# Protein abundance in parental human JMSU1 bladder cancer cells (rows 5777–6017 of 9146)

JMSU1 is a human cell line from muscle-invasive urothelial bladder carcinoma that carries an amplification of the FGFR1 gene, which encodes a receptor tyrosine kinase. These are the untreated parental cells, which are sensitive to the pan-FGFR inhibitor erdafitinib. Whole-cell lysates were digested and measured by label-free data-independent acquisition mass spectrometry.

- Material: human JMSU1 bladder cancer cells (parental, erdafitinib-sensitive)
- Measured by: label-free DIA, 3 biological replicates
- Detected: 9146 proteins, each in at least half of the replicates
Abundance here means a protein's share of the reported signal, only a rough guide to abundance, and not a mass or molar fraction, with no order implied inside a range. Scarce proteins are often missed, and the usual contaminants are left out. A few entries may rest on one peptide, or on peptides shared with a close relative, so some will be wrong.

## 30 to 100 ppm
- Acyl-CoA-binding domain-containing protein 7 (ACBD7)
- Actin-related protein 10 (ACTR10)
- Actin-related protein 3B (ACTR3B)
- Acylphosphatase-1 (ACYP1)
- Proline-rich AKT1 substrate 1 (AKT1S1)
- DNA oxidative demethylase ALKBH2 (ALKBH2)
- Alpha-ketoglutarate-dependent dioxygenase alkB homolog 3 (ALKBH3)
- AMMECR1-like protein (AMMECR1L)
- Angiomotin (AMOT)
- Anthrax toxin receptor 2 (ANTXR2)
- AP-4 complex subunit mu-1 (AP4M1)
- Amyloid beta precursor protein binding family B member 1 (APBB1)
- Aprataxin (APTX)
- Serine/threonine-protein kinase A-Raf (ARAF)
- Rho GDP-dissociation inhibitor 2 (ARHGDIB)
- ADP-ribosylation factor-like protein 1 (ARL1)
- Autophagy-related protein 13 (ATG13)
- Cysteine protease ATG4C (ATG4C)
- V-type proton ATPase subunit S1 (ATP6AP1)
- Protein BANP (BANP)
- Baculoviral IAP repeat-containing protein 5 (BIRC5)
- BRCA1-associated protein (BRAP)
- Lys-63-specific deubiquitinase BRCC36 (BRCC3)
- Breast cancer metastasis-suppressor 1-like protein (BRMS1L)
- UPF0696 protein C11orf68 (C11orf68)
- UPF0711 protein C18orf21 (C18orf21)
- C1q-related factor (C1QL1)
- Protein C3orf33 (C3orf33)
- UPF0488 protein C8orf33 (C8orf33)
- Calcium/calmodulin-dependent protein kinase type 1D (CAMK1D)
- Caspase-4 (CASP4)
- Caspase-6 (CASP6)
- Coiled-coil domain-containing protein 134 (CCDC134)
- CCN family member 2 (CCN2)
- Cell division cycle-associated protein 4 (CDCA4)
- Cadherin-3 (CDH3)
- Cyclin-dependent kinase 9 (CDK9)
- Centrosome-associated protein 350 (CEP350)
- Glutathione-specific gamma-glutamylcyclotransferase 2 (CHAC2)
- Choline kinase alpha (CHKA)
- Charged multivesicular body protein 2a (CHMP2A)
- Battenin (CLN3)
- Metal transporter CNNM3 (CNNM3)
- CCR4-NOT transcription complex subunit 7 (CNOT7)
- Cytochrome c oxidase assembly factor 4 homolog, mitochondrial (COA4)
- Bifunctional coenzyme A synthase (COASY)
- Collagen alpha-2(V) chain (COL5A2)
- 2-methoxy-6-polyprenyl-1,4-benzoquinol methylase, mitochondrial (COQ5)
- Coronin-2A (CORO2A)
- CREB-regulated transcription coactivator 3 (CRTC3)
- Casein kinase I isoform delta (CSNK1D)
- Lysosomal membrane ascorbate-dependent ferrireductase CYB561A3 (CYB561A3)
- Sterol 26-hydroxylase, mitochondrial (CYP27A1)
- Death-associated protein 1 (DAP)
- Dynactin subunit 4 (DCTN4)
- Probable ATP-dependent RNA helicase DDX28 (DDX28)
- Death effector domain-containing protein (DEDD)
- Dehydrogenase/reductase SDR family member 11 (DHRS11)
- Deoxyhypusine hydroxylase (DOHH)
- Protein C-mannosyl-transferase DPY19L1 (DPY19L1)
- E3 ubiquitin-protein ligase DTX3L (DTX3L)
- Cytoplasmic dynein 2 light intermediate chain 1 (DYNC2LI1)
- Dynein light chain Tctex-type 3 (DYNLT3)
- Ethylmalonyl-CoA decarboxylase (ECHDC1)
- Engulfment and cell motility protein 2 (ELMO2)
- Band 4.1-like protein 5 (EPB41L5)
- N-acetyltransferase ESCO2 (ESCO2)
- Protein eva-1 homolog A (EVA1A)
- Fumarylacetoacetase (FAH)
- Phenylalanine--tRNA ligase, mitochondrial (FARS2)
- F-box/LRR-repeat protein 18 (FBXL18)
- F-box/LRR-repeat protein 20 (FBXL20)
- F-box only protein 36 (FBXO36)
- F-box/SPRY domain-containing protein 1 (FBXO45)
- Forkhead box protein J3 (FOXJ3)
- Fascin (FSCN1)
- Alpha-(1,6)-fucosyltransferase (FUT8)
- Glucose-6-phosphatase 3 (G6PC3)
- GA-binding protein subunit beta-1 (GABPB1)
- Guanylate-binding protein 1 (GBP1)
- Gem-associated protein 7 (GEMIN7)
- Glucose-induced degradation protein 8 homolog (GID8)
- Glucocorticoid-induced transcript 1 protein (GLCCI1)
- GMP reductase 1 (GMPR)
- Golgi reassembly-stacking protein 2 (GORASP2)
- Golgi pH regulator A (GPR89A/GPR89B)
- Growth factor receptor-bound protein 14 (GRB14)
- Eukaryotic peptide chain release factor GTP-binding subunit ERF3B (GSPT2)
- General transcription factor IIH subunit 2 (GTF2H2/GTF2H2C)
- Intracellular hyaluronan-binding protein 4 (HABP4)
- HAUS augmin-like complex subunit 1 (HAUS1)
- High mobility group nucleosome-binding domain-containing protein 5 (HMGN5)
- Hippocalcin-like protein 1 (HPCAL1)
- Huntingtin-interacting protein K (HYPK)
- L-amino-acid oxidase (IL4I1)
- U3 small nucleolar ribonucleoprotein protein IMP4 (IMP4)
- Inositol monophosphatase 2 (IMPA2)
- Innate immunity activator protein (INAVA)
- Inhibitor of growth protein 3 (ING3)
- Inositol hexakisphosphate kinase 2 (IP6K2)
- Interleukin-1 receptor-associated kinase 3 (IRAK3)
- Intersectin-1 (ITSN1)
- Lysine-specific demethylase 5A (KDM5A)
- Uncharacterized protein KIAA1143 (KIAA1143)
- Kelch-like protein 11 (KLHL11)
- Kelch-like protein 24 (KLHL24)
- Importin subunit alpha-4 (KPNA3)
- Endoribonuclease LACTB2 (LACTB2)
- Ragulator complex protein LAMTOR5 (LAMTOR5)
- Lipase maturation factor 2 (LMF2)
- Lysophosphatidic acid receptor 1 (LPAR1)
- Low-density lipoprotein receptor-related protein 12 (LRP12)
- U6 snRNA-associated Sm-like protein LSm1 (LSM1)
- U6 snRNA-associated Sm-like protein LSm6 (LSM6)
- Melanoma-associated antigen 10 (MAGEA10)
- Dual specificity mitogen-activated protein kinase kinase 4 (MAP2K4)
- Mitogen-activated protein kinase kinase kinase 3 (MAP3K3)
- Membrane-bound glycerophospholipid O-acyltransferase 1 (MBOAT1)
- Membrane-bound glycerophospholipid O-acyltransferase 2 (MBOAT2)
- DNA helicase MCM9 (MCM9)
- Mediator of RNA polymerase II transcription subunit 21 (MED21)
- Menin (MEN1)
- RNA-binding protein MEX3D (MEX3D)
- Lactadherin (MFGE8)
- Protein MIS12 homolog (MIS12)
- Protein Mis18-alpha (MIS18A)
- Homeobox protein Mohawk (MKX)
- M-phase phosphoprotein 9 (MPHOSPH9)
- Large ribosomal subunit protein bL12m (MRPL12)
- Large ribosomal subunit protein mL42 (MRPL42)
- Large ribosomal subunit protein mL55 (MRPL55)
- Small ribosomal subunit protein bS1m (MRPS28)
- Mitochondrial peptide methionine sulfoxide reductase (MSRA)
- Mdm2-binding protein (MTBP)
- Mitochondrial carrier homolog 2 (MTCH2)
- 5-formyltetrahydrofolate cyclo-ligase (MTHFS)
- Phosphatidylinositol-3,5-bisphosphate 3-phosphatase MTMR14 (MTMR14)
- Cytochrome c oxidase subunit NDUFA4 (NDUFA4)
- NADH dehydrogenase [ubiquinone] 1 alpha subcomplex subunit 8 (NDUFA8)
- NADH dehydrogenase [ubiquinone] flavoprotein 2, mitochondrial (NDUFV2)
- Enhancer of filamentation 1 (NEDD9)
- Nuclear factor of activated T-cells, cytoplasmic 4 (NFATC4)
- Nuclear receptor subfamily 2 group C member 1 (NR2C1)
- Neuropilin-1 (NRP1)
- Proton-activated chloride channel (PACC1)
- PALM2-AKAP2 fusion protein (PALM2AKAP2)
- Alpha-parvin (PARVA)
- Pecanex-like protein 3 (PCNX3)
- PDZ and LIM domain protein 3 (PDLIM3)
- Peroxisome assembly protein 12 (PEX12)
- Histone lysine demethylase PHF8 (PHF8)
- Pleckstrin homology-like domain family B member 3 (PHLDB3)
- GPI alpha-1,4-mannosyltransferase I, stabilizing subunit (PIGX)
- Phosphatidylinositol 4,5-bisphosphate 3-kinase catalytic subunit alpha isoform (PIK3CA)
- Patatin-like phospholipase domain-containing protein 2 (PNPLA2)
- Protein O-glucosyltransferase 2 (POGLUT2)
- DNA-directed RNA polymerase III subunit RPC4 (POLR3D)
- Periphilin-1 (PPHLN1)
- Inositol hexakisphosphate and diphosphoinositol-pentakisphosphate kinase 1 (PPIP5K1)
- Protein phosphatase 3 catalytic subunit alpha (PPP3CA)
- Prickle planar cell polarity protein 3 (PRICKLE3)
- Proline and serine-rich protein 1 (PROSER1)
- Pregnancy-specific beta-1-glycoprotein 9 (PSG9)
- Protein tyrosine phosphatase type IVA 2 (PTP4A2)
- Phosphatidylglycerophosphatase and protein-tyrosine phosphatase 1 (PTPMT1)
- Queuine tRNA-ribosyltransferase accessory subunit 2 (QTRT2)
- Rab11 family-interacting protein 5 (RAB11FIP5)
- Ras-related protein Rab-8A (RAB8A)
- Rap guanine nucleotide exchange factor 2 (RAPGEF2)
- Serine hydrolase RBBP9 (RBBP9)
- RING finger and CHY zinc finger domain-containing protein 1 (RCHY1)
- Reticulophagy regulator 3 (RETREG3)
- Raftlin (RFTN1)
- RILP-like protein 2 (RILPL2)
- E3 ubiquitin-protein ligase RING1 (RING1)
- E3 ubiquitin-protein ligase RNF216 (RNF216)
- Ribulose-phosphate 3-epimerase (RPE)
- Regulation of nuclear pre-mRNA domain-containing protein 1A (RPRD1A)
- Small ribosomal subunit protein uS19 (RPS15)
- Phosphatidylinositol-3-phosphatase SAC1 (SACM1L)
- Short coiled-coil protein (SCOC)
- Protein transport protein Sec61 subunit alpha isoform 2 (SEC61A2)
- SERTA domain-containing protein 2 (SERTAD2)
- Actin-histidine N-methyltransferase (SETD3)
- Histone-lysine N-methyltransferase SETMAR (SETMAR)
- E3 ubiquitin-protein ligase SIAH1 (SIAH1)
- Mitochondrial outer membrane protein SLC25A46 (SLC25A46)
- GDP-fucose transporter 1 (SLC35C1)
- Sodium-coupled neutral amino acid symporter 1 (SLC38A1)
- Neutral amino acid transporter 9 (SLC38A9)
- Solute carrier family 49 member 4 (SLC49A4)
- Small cell adhesion glycoprotein (SMAGP)
- 28S rRNA (uridine-N(3))-methyltransferase (SPOUT1)
- Afadin- and alpha-actinin-binding protein (SSX2IP)
- Stonin-1 (STON1)
- Sushi domain-containing protein 5 (SUSD5)
- ATPase SWSAP1 (SWSAP1)
- Pre-mRNA-splicing factor SYF2 (SYF2)
- Transcriptional adapter 2-alpha (TADA2A)
- TATA-box-binding protein (TBP)
- Transcription elongation factor A protein-like 8 (TCEAL8)
- Transcription factor 7 (TCF7)
- Tektin-like protein 1 (TEKTL1)
- Teneurin-2 (TENM2)
- Acyl-coenzyme A thioesterase THEM4 (THEM4)
- TIP41-like protein (TIPRL)
- Transmembrane and coiled-coil domain-containing protein 4 (TMCO4)
- Transmembrane protein 131 (TMEM131)
- Transmembrane protein 263 (TMEM263)
- Trimeric intracellular cation channel type B (TMEM38B)
- Transmembrane protein 62 (TMEM62)
- Non-receptor tyrosine-protein kinase TNK1 (TNK1)
- Tetraspanin-13 (TSPAN13)
- Tetratricopeptide repeat protein 33 (TTC33)
- Tetratricopeptide repeat protein 9C (TTC9C)
- TPA-induced transmembrane protein (TTMP)
- Tumor suppressor candidate gene 1 protein (TUSC1)
- Golgi apparatus membrane protein TVP23 homolog B (TVP23B)
- Thioredoxin-like protein 4B (TXNL4B)
- Ubiquitin-like protein 5 (UBL5)
- Uridine-cytidine kinase-like 1 (UCKL1)
- Ubiquitin recognition factor in ER-associated degradation protein 1 (UFD1)
- Regulator of nonsense transcripts 3A (UPF3A)
- Ubiquitin carboxyl-terminal hydrolase 37 (USP37)
- UDP-glucuronic acid decarboxylase 1 (UXS1)
- GATOR2 complex protein WDR59 (WDR59)
- WAS/WASL-interacting protein family member 1 (WIPF1)
- DNA repair protein XRCC1 (XRCC1)
- Xylosyltransferase 2 (XYLT2)
- YTH domain-containing protein 1 (YTHDC1)
- E3 SUMO-protein ligase ZBED1 (ZBED1)
- Zinc finger and BTB domain-containing protein 14 (ZBTB14)
- Palmitoyltransferase ZDHHC20 (ZDHHC20)
- Zinc finger E-box-binding homeobox 1 (ZEB1)
- Zinc fingers and homeoboxes protein 2 (ZHX2)
- Zinc finger protein with KRAB and SCAN domains 4 (ZKSCAN4)
- Zinc finger protein 516 (ZNF516)
- Zinc finger protein 532 (ZNF532)
- Cytoplasmic 60S subunit biogenesis factor ZNF622 (ZNF622)
- Zinc finger protein 800 (ZNF800)
- Zinc finger HIT domain-containing protein 3 (ZNHIT3)